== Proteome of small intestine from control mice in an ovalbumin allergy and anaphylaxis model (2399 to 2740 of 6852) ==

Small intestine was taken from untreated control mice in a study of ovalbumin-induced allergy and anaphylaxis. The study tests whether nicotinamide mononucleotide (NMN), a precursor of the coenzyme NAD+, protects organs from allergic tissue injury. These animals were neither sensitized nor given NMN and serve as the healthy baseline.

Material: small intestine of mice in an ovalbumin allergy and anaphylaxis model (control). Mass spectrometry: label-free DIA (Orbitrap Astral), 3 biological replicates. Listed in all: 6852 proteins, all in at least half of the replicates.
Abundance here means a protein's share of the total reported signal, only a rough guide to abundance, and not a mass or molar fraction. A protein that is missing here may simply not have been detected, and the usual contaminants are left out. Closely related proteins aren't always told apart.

2399. Ufm1, Ubiquitin-fold modifier 1 [62 ppm]
2400. Mfap4, Microfibril-associated glycoprotein 4 [62 ppm]
2401. Impdh2, Inosine-5'-monophosphate dehydrogenase 2 [62 ppm]
2402. Klhdc4, Kelch domain-containing protein 4 [62 ppm]
2403. Diaph1, Protein diaphanous homolog 1 [62 ppm]
2404. Hsdl2, Hydroxysteroid dehydrogenase-like protein 2 [62 ppm]
2405. Mmut, Methylmalonyl-CoA mutase, mitochondrial [62 ppm]
2406. Gyg1, Glycogenin-1 [62 ppm]
2407. Hnf4g, Hepatocyte nuclear factor 4-gamma [62 ppm]
2408. Paics, Bifunctional phosphoribosylaminoimidazole carboxylase/phosphoribosylaminoimidazole succinocarboxamide synthetase [62 ppm]
2409. Cpsf1, Cleavage and polyadenylation specificity factor subunit 1 [61 ppm]
2410. Sting1, Stimulator of interferon genes protein [61 ppm]
2411. Apoe, Apolipoprotein E [61 ppm]
2412. Pygl, Glycogen phosphorylase, liver form [61 ppm]
2413. Abcb8, Mitochondrial potassium channel ATP-binding subunit [61 ppm]
2414. Ahcyl1, S-adenosylhomocysteine hydrolase-like protein 1 [61 ppm]
2415. Maea, E3 ubiquitin-protein transferase MAEA [61 ppm]
2416. Mdp1, Magnesium-dependent phosphatase 1 [61 ppm]
2417. Prkar1a, cAMP-dependent protein kinase type I-alpha regulatory subunit [61 ppm]
2418. Nfu1, NFU1 iron-sulfur cluster scaffold homolog, mitochondrial [61 ppm]
2419. Purb, Transcriptional regulator protein Pur-beta [61 ppm]
2420. Rev3l, DNA polymerase zeta catalytic subunit [61 ppm]
2421. Erlin1, Erlin-1 [61 ppm]
2422. Smad2, Mothers against decapentaplegic homolog 2 [61 ppm]
2423. Tradd, Tumor necrosis factor receptor type 1-associated DEATH domain protein [61 ppm]
2424. Memo1, Protein MEMO1 [61 ppm]
2425. Rab19, Ras-related protein Rab-19 [61 ppm]
2426. Rasa3, Ras GTPase-activating protein 3 [61 ppm]
2427. Itm2b, Integral membrane protein 2B [61 ppm]
2428. Ptrh2, Peptidyl-tRNA hydrolase 2, mitochondrial [61 ppm]
2429. Pbrm1, Protein polybromo-1 [61 ppm]
2430. Tor1aip2, Torsin-1A-interacting protein 2 [61 ppm]
2431. Prpf4, U4/U6 small nuclear ribonucleoprotein Prp4 [61 ppm]
2432. Appbp2, Amyloid protein-binding protein 2 [61 ppm]
2433. Czib, CXXC motif containing zinc binding protein [61 ppm]
2434. Erbin, Erbin [61 ppm]
2435. Bche, Cholinesterase [61 ppm]
2436. Xrcc6, X-ray repair cross-complementing protein 6 [61 ppm]
2437. Cops4, COP9 signalosome complex subunit 4 [61 ppm]
2438. Mrpl44, Large ribosomal subunit protein mL44 [61 ppm]
2439. Lonp2, Lon protease homolog 2, peroxisomal [61 ppm]
2440. Supv3l1, ATP-dependent RNA helicase SUPV3L1, mitochondrial [60 ppm]
2441. B3galt6, Beta-1,3-galactosyltransferase 6 [60 ppm]
2442. Lims2, LIM and senescent cell antigen-like-containing domain protein 2 [60 ppm]
2443. Add3, Gamma-adducin [60 ppm]
2444. Csf1r, Macrophage colony-stimulating factor 1 receptor [60 ppm]
2445. Bri3bp, BRI3-binding protein [60 ppm]
2446. Hpd, 4-hydroxyphenylpyruvate dioxygenase [60 ppm]
2447. Pafah2, Platelet-activating factor acetylhydrolase 2, cytoplasmic [60 ppm]
2448. Itga2, Integrin alpha-2 [60 ppm]
2449. Flad1, FAD synthase [60 ppm]
2450. Lamtor4, Ragulator complex protein LAMTOR4 [60 ppm]
2451. Emc3, ER membrane protein complex subunit 3 [60 ppm]
2452. Pfkl, ATP-dependent 6-phosphofructokinase, liver type [60 ppm]
2453. Lypla2, Acyl-protein thioesterase 2 [60 ppm]
2454. Kat8, Histone acetyltransferase KAT8 [60 ppm]
2455. Serpina1e, Alpha-1-antitrypsin 1-5 [60 ppm]
2456. Nrdc, Nardilysin [60 ppm]
2457. S100a6, Protein S100-A6 [60 ppm, seen in 2 of 3]
2458. Scpep1, Retinoid-inducible serine carboxypeptidase [60 ppm]
2459. Ube2e1, Ubiquitin-conjugating enzyme E2 E1 [60 ppm]
2460. Nrap, Nebulin-related-anchoring protein [60 ppm]
2461. Enah, Protein enabled homolog [60 ppm]
2462. Nup210, Nuclear pore membrane glycoprotein 210 [60 ppm]
2463. Bnip1, Vesicle transport protein SEC20 [60 ppm]
2464. Rock2, Rho-associated protein kinase 2 [60 ppm]
2465. P01644, Ig kappa chain V-V region HP R16.7 [60 ppm]
2466. Parp3, Protein mono-ADP-ribosyltransferase PARP3 [60 ppm]
2467. Igf2r, Cation-independent mannose-6-phosphate receptor [60 ppm]
2468. Gsdme, Gasdermin-E [60 ppm]
2469. Ecsit, Evolutionarily conserved signaling intermediate in Toll pathway, mitochondrial [60 ppm]
2470. Ddx19a, ATP-dependent RNA helicase DDX19A [60 ppm]
2471. Sde2, Splicing regulator SDE2 [60 ppm]
2472. Rexo2, Oligoribonuclease, mitochondrial [60 ppm]
2473. Mrpl39, Large ribosomal subunit protein mL39 [60 ppm]
2474. Dr1, Protein Dr1 [60 ppm]
2475. Itga3, Integrin alpha-3 [60 ppm]
2476. Slc12a7, Solute carrier family 12 member 7 [59 ppm]
2477. Mfsd10, Major facilitator superfamily domain-containing protein 10 [59 ppm]
2478. Lama5, Laminin subunit alpha-5 [59 ppm]
2479. Zmpste24, CAAX prenyl protease 1 homolog [59 ppm]
2480. Get3, ATPase GET3 [59 ppm]
2481. Prkcb, Protein kinase C beta type [59 ppm]
2482. Rabggtb, Geranylgeranyl transferase type-2 subunit beta [59 ppm]
2483. Galnt1, Polypeptide N-acetylgalactosaminyltransferase 1 [59 ppm]
2484. Crnkl1, Crooked neck-like protein 1 [59 ppm]
2485. Echdc2, Enoyl-CoA hydratase domain-containing protein 2, mitochondrial [59 ppm]
2486. Btnl1, Butyrophilin-like protein 1 [59 ppm]
2487. Entpd2, Ectonucleoside triphosphate diphosphohydrolase 2 [59 ppm]
2488. Cd63, CD63 antigen [59 ppm]
2489. Cisd3, CDGSH iron-sulfur domain-containing protein 3, mitochondrial [59 ppm]
2490. Col6a5, Collagen alpha-5(VI) chain [59 ppm]
2491. Fkbp5, Peptidyl-prolyl cis-trans isomerase FKBP5 [59 ppm]
2492. Stxbp2, Syntaxin-binding protein 2 [59 ppm]
2493. Arhgdib, Rho GDP-dissociation inhibitor 2 [59 ppm]
2494. Wasf2, Actin-binding protein WASF2 [59 ppm]
2495. Gak, Cyclin-G-associated kinase [59 ppm]
2496. Tomm70, Mitochondrial import receptor subunit TOM70 [59 ppm]
2497. Pla2g12b, Group XIIB secretory phospholipase A2-like protein [59 ppm]
2498. Septin6, Septin-6 [59 ppm]
2499. Gsdmc2, Gasdermin-C2 [59 ppm]
2500. Dars2, Aspartate--tRNA ligase, mitochondrial [59 ppm]
2501. Dhcr24, Delta(24)-sterol reductase [59 ppm]
2502. Smarcc2, SWI/SNF complex subunit SMARCC2 [59 ppm]
2503. Cops5, COP9 signalosome complex subunit 5 [59 ppm]
2504. Fxr2, RNA-binding protein FXR2 [59 ppm]
2505. P01631, Ig kappa chain V-II region 26-10 [59 ppm]
2506. Ints9, Integrator complex subunit 9 [59 ppm]
2507. Map2k4, Dual specificity mitogen-activated protein kinase kinase 4 [58 ppm]
2508. Clptm1l, Lipid scramblase CLPTM1L [58 ppm]
2509. Ppp4c, Serine/threonine-protein phosphatase 4 catalytic subunit [58 ppm]
2510. Pxn, Paxillin [58 ppm]
2511. Afg2a, ATPase family gene 2 protein homolog A [58 ppm]
2512. Ube2g1, Ubiquitin-conjugating enzyme E2 G1 [58 ppm]
2513. Usp47, Ubiquitin carboxyl-terminal hydrolase 47 [58 ppm]
2514. Skic2, Superkiller complex protein 2 [58 ppm]
2515. Cnpy3, Protein canopy homolog 3 [58 ppm]
2516. Echdc1, Ethylmalonyl-CoA decarboxylase [58 ppm]
2517. Vamp3, Vesicle-associated membrane protein 3 [58 ppm]
2518. Dmd, Dystrophin [58 ppm]
2519. Capn9, Calpain-9 [58 ppm]
2520. Cds1, Phosphatidate cytidylyltransferase 1 [58 ppm]
2521. Phgdh, D-3-phosphoglycerate dehydrogenase [58 ppm]
2522. Rpa2, Replication protein A 32 kDa subunit [58 ppm]
2523. Pc, Pyruvate carboxylase, mitochondrial [58 ppm]
2524. C1galt1c1, C1GALT1-specific chaperone 1 [58 ppm]
2525. Acp2, Lysosomal acid phosphatase [58 ppm]
2526. Galk1, Galactokinase [58 ppm]
2527. Endod1, Endonuclease domain-containing 1 protein [58 ppm]
2528. Timm17b, Mitochondrial import inner membrane translocase subunit Tim17-B [58 ppm]
2529. Mrps16, Small ribosomal subunit protein bS16m [58 ppm]
2530. Gtpbp1, GTP-binding protein 1 [58 ppm]
2531. Abi1, Abl interactor 1 [57 ppm]
2532. Sec63, Translocation protein SEC63 homolog [57 ppm]
2533. Farp1, FERM, ARHGEF and pleckstrin domain-containing protein 1 [57 ppm]
2534. Rdx, Radixin [57 ppm]
2535. Smim24, Small integral membrane protein 24 [57 ppm]
2536. Calb2, Calretinin [57 ppm]
2537. Dpm3, Dolichol-phosphate mannosyltransferase subunit 3 [57 ppm]
2538. Trnt1, CCA tRNA nucleotidyltransferase 1, mitochondrial [57 ppm]
2539. Slc4a1, Band 3 anion transport protein [57 ppm]
2540. Plpp1, Phospholipid phosphatase 1 [57 ppm]
2541. Uchl5, Ubiquitin carboxyl-terminal hydrolase isozyme L5 [57 ppm]
2542. Fermt1, Fermitin family homolog 1 [57 ppm]
2543. A1cf, APOBEC1 complementation factor [57 ppm]
2544. Eps15, Epidermal growth factor receptor substrate 15 [57 ppm]
2545. Supt5h, Transcription elongation factor SPT5 [57 ppm]
2546. Psip1, PC4 and SFRS1-interacting protein [57 ppm]
2547. Gpat3, Glycerol-3-phosphate acyltransferase 3 [57 ppm]
2548. Dap3, Small ribosomal subunit protein mS29 [57 ppm]
2549. Mrps23, Small ribosomal subunit protein mS23 [57 ppm]
2550. Uba3, NEDD8-activating enzyme E1 catalytic subunit [57 ppm]
2551. Itpr1, Inositol 1,4,5-trisphosphate-gated calcium channel ITPR1 [57 ppm]
2552. Ddx46, Probable ATP-dependent RNA helicase DDX46 [57 ppm]
2553. Ccdc186, Coiled-coil domain-containing protein 186 [57 ppm]
2554. Sf3b4, Splicing factor 3B subunit 4 [57 ppm]
2555. Wfs1, Wolframin [56 ppm]
2556. Vps50, Syndetin [56 ppm]
2557. Sccpdh, Saccharopine dehydrogenase-like oxidoreductase [56 ppm]
2558. Abcd1, ATP-binding cassette sub-family D member 1 [56 ppm]
2559. Lamtor2, Ragulator complex protein LAMTOR2 [56 ppm]
2560. Eif2b4, Translation initiation factor eIF2B subunit delta [56 ppm]
2561. Gbp5, Guanylate-binding protein 5 [56 ppm]
2562. Tgfb1i1, Transforming growth factor beta-1-induced transcript 1 protein [56 ppm]
2563. Hdgfl3, Hepatoma-derived growth factor-related protein 3 [56 ppm]
2564. Gimap9, GTPase IMAP family member 9 [56 ppm]
2565. Ppic, Peptidyl-prolyl cis-trans isomerase C [56 ppm]
2566. Ripk3, Receptor-interacting serine/threonine-protein kinase 3 [56 ppm]
2567. Nsun2, RNA cytosine C(5)-methyltransferase NSUN2 [56 ppm]
2568. Dctn3, Dynactin subunit 3 [56 ppm]
2569. Htra2, Serine protease HTRA2, mitochondrial [56 ppm]
2570. Gbp3, Guanylate-binding protein 3 [56 ppm]
2571. Ppm1g, Protein phosphatase 1G [56 ppm]
2572. Dync1li2, Cytoplasmic dynein 1 light intermediate chain 2 [56 ppm]
2573. Ttr, Transthyretin [56 ppm]
2574. Serhl, Serine hydrolase-like protein [56 ppm]
2575. Opa3, Optic atrophy 3 protein homolog [56 ppm]
2576. Hhatl, Protein-cysteine N-palmitoyltransferase HHAT-like protein [56 ppm]
2577. Gns, N-acetylglucosamine-6-sulfatase [56 ppm]
2578. Uchl3, Ubiquitin carboxyl-terminal hydrolase isozyme L3 [55 ppm]
2579. Parp9, Protein mono-ADP-ribosyltransferase PARP9 [55 ppm]
2580. Nudt2, Bis(5'-nucleosyl)-tetraphosphatase [asymmetrical] [55 ppm]
2581. Wdr43, WD repeat-containing protein 43 [55 ppm]
2582. Hacd2, Very-long-chain (3R)-3-hydroxyacyl-CoA dehydratase 2 [55 ppm]
2583. Hint2, Adenosine 5'-monophosphoramidase HINT2 [55 ppm]
2584. Snw1, SNW domain-containing protein 1 [55 ppm]
2585. Sart3, Spliceosome associated factor 3, U4/U6 recycling protein [55 ppm]
2586. Cfd, Complement factor D [55 ppm]
2587. Papln, Papilin [55 ppm]
2588. Plod1, Procollagen-lysine,2-oxoglutarate 5-dioxygenase 1 [55 ppm]
2589. Gba1, Lysosomal acid glucosylceramidase [55 ppm]
2590. Tfam, Transcription factor A, mitochondrial [55 ppm]
2591. Pipox, Peroxisomal sarcosine oxidase [55 ppm]
2592. Shtn1, Shootin-1 [55 ppm]
2593. Bag6, Large proline-rich protein BAG6 [55 ppm]
2594. Fkbp9, Peptidyl-prolyl cis-trans isomerase FKBP9 [55 ppm]
2595. Gstz1, Maleylacetoacetate isomerase [55 ppm]
2596. Pdk2, [Pyruvate dehydrogenase (acetyl-transferring)] kinase isozyme 2, mitochondrial [55 ppm]
2597. Faf2, FAS-associated factor 2 [55 ppm]
2598. Zc3hav1, Zinc finger CCCH-type antiviral protein 1 [55 ppm]
2599. Bles03, UPF0696 protein C11orf68 homolog [55 ppm]
2600. Mri1, Methylthioribose-1-phosphate isomerase [55 ppm]
2601. H6pd, GDH/6PGL endoplasmic bifunctional protein [55 ppm]
2602. Vtn, Vitronectin [55 ppm]
2603. Fignl2, Fidgetin-like protein 2 [55 ppm]
2604. Mup18/Mup17/Mup6/…, Major urinary protein 18 [55 ppm]
2605. Gigyf2, GRB10-interacting GYF protein 2 [55 ppm]
2606. Enpp3, Ectonucleotide pyrophosphatase/phosphodiesterase family member 3 [55 ppm]
2607. Tap1, Antigen peptide transporter 1 [55 ppm]
2608. Dkc1, H/ACA ribonucleoprotein complex subunit DKC1 [55 ppm]
2609. Tmlhe, Trimethyllysine dioxygenase, mitochondrial [55 ppm]
2610. Gucy2c, Guanylyl cyclase C [55 ppm]
2611. Pgam5, Serine/threonine-protein phosphatase PGAM5, mitochondrial [55 ppm]
2612. Csnk1g3, Casein kinase I isoform gamma-3 [55 ppm]
2613. Vps36, Vacuolar protein-sorting-associated protein 36 [55 ppm]
2614. Ufl1, E3 UFM1-protein ligase 1 [55 ppm]
2615. Psmg1, Proteasome assembly chaperone 1 [55 ppm]
2616. Rfk, Riboflavin kinase [55 ppm]
2617. Pex19, Peroxisomal biogenesis factor 19 [54 ppm]
2618. Ppie, Peptidyl-prolyl cis-trans isomerase E [54 ppm]
2619. Mrps15, Small ribosomal subunit protein uS15m [54 ppm]
2620. Ndufaf6, NADH dehydrogenase (ubiquinone) complex I, assembly factor 6 [54 ppm]
2621. Alcam, CD166 antigen [54 ppm]
2622. Tacc3, Transforming acidic coiled-coil-containing protein 3 [54 ppm]
2623. Trappc11, Trafficking protein particle complex subunit 11 [54 ppm]
2624. Cspg4, Chondroitin sulfate proteoglycan 4 [54 ppm]
2625. Mrpl38, Large ribosomal subunit protein mL38 [54 ppm]
2626. Larp4b, La-related protein 4B [54 ppm]
2627. Bckdhb, 2-oxoisovalerate dehydrogenase subunit beta, mitochondrial [54 ppm]
2628. Mrpl55, Large ribosomal subunit protein mL55 [54 ppm]
2629. Gvin1, Interferon-induced very large GTPase 1 [54 ppm]
2630. Zw10, Centromere/kinetochore protein zw10 homolog [54 ppm]
2631. Cept1, Choline/ethanolaminephosphotransferase 1 [54 ppm]
2632. Rheb, GTP-binding protein Rheb [54 ppm]
2633. Nup88, Nuclear pore complex protein Nup88 [54 ppm]
2634. Abcf1, ATP-binding cassette sub-family F member 1 [54 ppm]
2635. Pbdc1, Protein PBDC1 [54 ppm]
2636. Chia, Acidic mammalian chitinase [54 ppm]
2637. Slc44a4, Choline transporter-like protein 4 [54 ppm]
2638. Rab5a, Ras-related protein Rab-5A [54 ppm]
2639. Nat2, Arylamine N-acetyltransferase 2 [54 ppm]
2640. Ebna1bp2, Probable rRNA-processing protein EBP2 [54 ppm]
2641. Inppl1, Phosphatidylinositol 3,4,5-trisphosphate 5-phosphatase 2 [54 ppm]
2642. H2-DMb1, Class II histocompatibility antigen, M beta 1 chain [54 ppm]
2643. Ap3s1, AP-3 complex subunit sigma-1 [54 ppm]
2644. Tmem30b, Cell cycle control protein 50B [54 ppm]
2645. Esrp1, Epithelial splicing regulatory protein 1 [54 ppm]
2646. Acp5, Tartrate-resistant acid phosphatase type 5 [54 ppm]
2647. Nudt4, Diphosphoinositol polyphosphate phosphohydrolase 2 [53 ppm]
2648. Oas1a, 2'-5'-oligoadenylate synthase 1A [53 ppm]
2649. Ralgapb, Ral GTPase-activating protein subunit beta [53 ppm]
2650. Ldlr, Low-density lipoprotein receptor [53 ppm]
2651. Eif2b1, Translation initiation factor eIF2B subunit alpha [53 ppm]
2652. Cybc1, Cytochrome b-245 chaperone 1 [53 ppm]
2653. Akr1b8, Aldose reductase-related protein 2 [53 ppm]
2654. Aldh1a7, Aldehyde dehydrogenase, cytosolic 1 [53 ppm]
2655. Frg1, Protein FRG1 [53 ppm]
2656. Drg1, Developmentally-regulated GTP-binding protein 1 [53 ppm]
2657. Mtmr1, Phosphatidylinositol-3-phosphate phosphatase MTMR1 [53 ppm]
2658. Cnp, 2',3'-cyclic-nucleotide 3'-phosphodiesterase [53 ppm]
2659. Pla2g4c, Cytosolic phospholipase A2 gamma [53 ppm]
2660. Gadd45gip1, Large ribosomal subunit protein mL64 [53 ppm]
2661. P01654, Ig kappa chain V-III region PC 2880/PC 1229 [53 ppm]
2662. Pdcl3, Phosducin-like protein 3 [53 ppm]
2663. Selenof, Selenoprotein F [53 ppm]
2664. Msmo1, Methylsterol monooxygenase 1 [53 ppm]
2665. Ufc1, Ubiquitin-fold modifier-conjugating enzyme 1 [53 ppm]
2666. Birc6, Dual E2 ubiquitin-conjugating enzyme/E3 ubiquitin-protein ligase BIRC6 [53 ppm]
2667. Phactr4, Phosphatase and actin regulator 4 [53 ppm]
2668. Ighg2b, Immunoglobulin heavy constant gamma 2B [53 ppm]
2669. Dnajc7, DnaJ homolog subfamily C member 7 [53 ppm]
2670. Agpat4, 1-acyl-sn-glycerol-3-phosphate acyltransferase delta [53 ppm]
2671. Micu1, Calcium uptake protein 1, mitochondrial [53 ppm]
2672. Mrpl10, Large ribosomal subunit protein uL10m [53 ppm]
2673. Ckap5, Cytoskeleton-associated protein 5 [53 ppm]
2674. Acy3, N-acyl-aromatic-L-amino acid amidohydrolase (carboxylate-forming) [53 ppm]
2675. Abcg5, ATP-binding cassette sub-family G member 5 [53 ppm]
2676. Ube2v1, Ubiquitin-conjugating enzyme E2 variant 1 [53 ppm]
2677. Ap1g2, AP-1 complex subunit gamma-like 2 [53 ppm]
2678. Prpf40a, Pre-mRNA-processing factor 40 homolog A [53 ppm]
2679. Ddah1, N(G),N(G)-dimethylarginine dimethylaminohydrolase 1 [53 ppm]
2680. Ccs, Copper chaperone for superoxide dismutase [53 ppm]
2681. Vwa8, von Willebrand factor A domain-containing protein 8 [53 ppm]
2682. Taco1, Translational activator of cytochrome c oxidase 1 [53 ppm]
2683. Cdk1, Cyclin-dependent kinase 1 [53 ppm]
2684. Copg2, Coatomer subunit gamma-2 [53 ppm]
2685. Atp6v1f, V-type proton ATPase subunit F [52 ppm]
2686. Tes, Testin [52 ppm]
2687. Cfb, Complement factor B [52 ppm]
2688. Fhl2, Four and a half LIM domains protein 2 [52 ppm]
2689. Fau, Ubiquitin-like FUBI-ribosomal protein eS30 fusion protein [52 ppm]
2690. Cpped1, Serine/threonine-protein phosphatase CPPED1 [52 ppm]
2691. Rnps1, RNA-binding protein with serine-rich domain 1 [52 ppm]
2692. Man2b1, Lysosomal alpha-mannosidase [52 ppm]
2693. Acot9, Acyl-coenzyme A thioesterase 9, mitochondrial [52 ppm]
2694. Mat2b, Methionine adenosyltransferase 2 subunit beta [52 ppm]
2695. Mrpl40, Large ribosomal subunit protein mL40 [52 ppm]
2696. Efemp1, EGF-containing fibulin-like extracellular matrix protein 1 [52 ppm]
2697. Mrps27, Small ribosomal subunit protein mS27 [52 ppm]
2698. Vmp1, Vacuole membrane protein 1 [52 ppm]
2699. Aip, AH receptor-interacting protein [52 ppm]
2700. Pdia2, Protein disulfide-isomerase A2 [52 ppm]
2701. Golga2, Golgin subfamily A member 2 [52 ppm]
2702. Thoc2, THO complex subunit 2 [52 ppm]
2703. Aup1, Lipid droplet-regulating VLDL assembly factor AUP1 [52 ppm]
2704. Pde12, 2',5'-phosphodiesterase 12 [52 ppm]
2705. Ifih1, Interferon-induced helicase C domain-containing protein 1 [52 ppm]
2706. Sgcd, Delta-sarcoglycan [52 ppm]
2707. Dtymk, Thymidylate kinase [52 ppm]
2708. Chmp3, Charged multivesicular body protein 3 [52 ppm]
2709. Pdk3, [Pyruvate dehydrogenase (acetyl-transferring)] kinase isozyme 3, mitochondrial [52 ppm]
2710. Adgrl2, Adhesion G protein-coupled receptor L2 [52 ppm]
2711. Rbm15, RNA-binding protein 15 [52 ppm]
2712. Trmt6, tRNA (adenine(58)-N(1))-methyltransferase non-catalytic subunit TRM6 [52 ppm]
2713. Slc35c1, GDP-fucose transporter 1 [52 ppm]
2714. Tmem126b, Complex I assembly factor TMEM126B, mitochondrial [52 ppm]
2715. Pxmp4, Peroxisomal membrane protein 4 [52 ppm]
2716. Stim1, Stromal interaction molecule 1 [51 ppm]
2717. Hip1r, Huntingtin-interacting protein 1-related protein [51 ppm]
2718. Rraga, Ras-related GTP-binding protein A [51 ppm]
2719. Gclm, Glutamate--cysteine ligase regulatory subunit [51 ppm]
2720. Nemf, Ribosome quality control complex subunit NEMF [51 ppm]
2721. Rhpn2, Rhophilin-2 [51 ppm]
2722. Vps26c, Vacuolar protein sorting-associated protein 26C [51 ppm]
2723. Thumpd3, tRNA (guanine(6)-N(2))-methyltransferase THUMP3 [51 ppm]
2724. Sdf4, 45 kDa calcium-binding protein [51 ppm]
2725. Srp19, Signal recognition particle 19 kDa protein [51 ppm]
2726. Atl2, Atlastin-2 [51 ppm]
2727. Commd3, COMM domain-containing protein 3 [51 ppm]
2728. Nmral1, NmrA-like family domain-containing protein 1 [51 ppm]
2729. Eif2b5, Translation initiation factor eIF2B subunit epsilon [51 ppm]
2730. Tbl2, Transducin beta-like protein 2 [51 ppm]
2731. Luc7l3, Luc7-like protein 3 [51 ppm]
2732. Cyp2c40, Cytochrome P450 2C40 [51 ppm]
2733. Acot12, Acetyl-coenzyme A thioesterase [51 ppm]
2734. Hnf4a, Hepatocyte nuclear factor 4-alpha [51 ppm]
2735. Baz1b, Tyrosine-protein kinase BAZ1B [51 ppm]
2736. Ap1s1, AP-1 complex subunit sigma-1A [51 ppm]
2737. Top2a, DNA topoisomerase 2-alpha [51 ppm]
2738. Smad1, Mothers against decapentaplegic homolog 1 [51 ppm]
2739. Smg6, Telomerase-binding protein EST1A [51 ppm]
2740. Nudt19, Acyl-coenzyme A diphosphatase NUDT19 [51 ppm]